Lyplal1 (palmitoyl-protein hydrolase), Rattus norvegicus

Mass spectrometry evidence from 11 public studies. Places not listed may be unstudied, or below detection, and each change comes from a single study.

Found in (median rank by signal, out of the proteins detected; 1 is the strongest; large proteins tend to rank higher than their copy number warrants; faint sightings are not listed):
kidney tubules	no. 920 of 5900 (1 study)
Sertoli cells	no. 960 of 4400 (1 study)
glomerulus	no. 1400 of 6200 (1 study)
spermatocytes	no. 1500 of 4300 (1 study)
spermatids	no. 1600 of 4200 (1 study)
hippocampus	no. 2100 of 5600 (5 studies, 1500 to 4500)
atrial cardiomyocytes	no. 2000 of 4400 (1 study)
trigeminal ganglion	no. 2700 of 4800 (1 study)
cerebral cortex	no. 2600 of 3900 (1 study)
submandibular gland	no. 3100 of 4700 (1 study)

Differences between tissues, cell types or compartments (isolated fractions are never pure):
tubules vs glomeruli, after ex vivo perifusion — Rattus norvegicus — 2.1× higher (n=3)